PE 18:0_22:1

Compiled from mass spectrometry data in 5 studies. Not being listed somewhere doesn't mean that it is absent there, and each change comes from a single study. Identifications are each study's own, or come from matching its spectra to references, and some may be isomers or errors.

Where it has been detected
* basal ganglia (Mus musculus): 2 studies
* cerebellum (Mus musculus): 2 studies
* cerebral cortex (Mus musculus): 2 studies
* hippocampus (Mus musculus): 2 studies
* hypothalamus (Mus musculus): 2 studies
* medulla (Mus musculus): 2 studies
* midbrain (Mus musculus): 2 studies
* olfactory bulb (Mus musculus): 2 studies
* pons (Mus musculus): 2 studies
* thalamus (Mus musculus): 2 studies
* heart (Mus musculus): 1 study
* eye (Mus musculus): 1 study
* kidney (Mus musculus): 1 study
* liver (Mus musculus): 1 study
* small intestine (Mus musculus): 1 study
* embryonic fibroblasts (Mus musculus): 1 study

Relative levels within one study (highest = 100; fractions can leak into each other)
* Mus musculus: medulla 100, pons 82, cerebellum 72, thalamus 72, down to olfactory bulb 32

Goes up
* hearts of adult male C57BL/6J mice | transverse aortic constriction vs sham, in Pla2g6 wild-type mice | 1.5× (n=4)

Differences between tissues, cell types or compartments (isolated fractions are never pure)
* Mus musculus | cerebellum vs cerebral cortex, both 16 weeks old | 1.9× higher (n=16)
* brain regions of 92-week-old wild-type C57BL/6N mice | cerebellum vs cerebral cortex | 1.7× higher (n=16)